**Acinetobacter baumannii rpsT 30S ribosomal protein S20**

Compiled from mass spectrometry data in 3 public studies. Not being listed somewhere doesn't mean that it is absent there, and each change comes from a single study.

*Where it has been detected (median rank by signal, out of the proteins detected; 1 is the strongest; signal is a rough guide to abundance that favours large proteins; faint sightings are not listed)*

cultured cells: rank 420 of 2000 (2 studies, 230 to 610)

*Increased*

xanthocillin X vs DMSO [Acinetobacter baumannii ATCC 19606 cells]: 1.8x (n=4)
lyophilized vs flash-frozen cell pellets before bead-beating [cultured Acinetobacter baumannii multi-drug resistant environmental strain AB472 cells grown in LB broth]: 4.6x (n=5)